Title: Dorsal vagal complex metabolites in streptozotocin-diabetic versus control mice after microwave fixation

The dorsal vagal complex in the brainstem monitors blood-borne signals, including glucose, and controls vagal output to the gut and pancreas. Mice made diabetic with streptozotocin, which destroys insulin-producing beta cells, were compared with vehicle-injected controls. Brains were fixed in situ by focused microwave irradiation before dissection, and metabolites were measured by gas chromatography–mass spectrometry.

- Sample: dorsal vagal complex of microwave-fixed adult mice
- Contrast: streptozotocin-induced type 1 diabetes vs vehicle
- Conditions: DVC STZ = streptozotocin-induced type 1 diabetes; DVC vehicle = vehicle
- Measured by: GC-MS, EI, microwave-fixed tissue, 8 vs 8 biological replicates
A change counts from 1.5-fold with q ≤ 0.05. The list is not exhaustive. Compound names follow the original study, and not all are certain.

Of 53 compounds tested, 6 were higher and 3 lower in “DVC STZ” than in “DVC vehicle”.

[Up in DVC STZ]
- Glucose; 3.3×, 8/8 agree
- Fructose; 3.1×, 8/8 agree
- Leucine; 2.3×, 8/8 agree
- Isoleucine; 2×, 8/8 agree
- Valine; 1.9×, 8/8 agree
- Sorbitol; 1.7×, 8/8 agree

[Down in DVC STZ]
- Pyrophosphate; 3.6×, 7/8 agree
- Tyrosine; 1.8×, 8/8 agree
- Fructose 6-phosphate; 1.7×, 8/8 agree

Glucose, fructose and sorbitol are all raised, consistent with flux of excess glucose through the polyol pathway in hyperglycemia. Leucine, isoleucine and valine increase as well, as is typical of insulin deficiency. Fructose 6-phosphate is lower despite the higher glucose, in line with the study's conclusion that glycolytic use of glucose is reduced.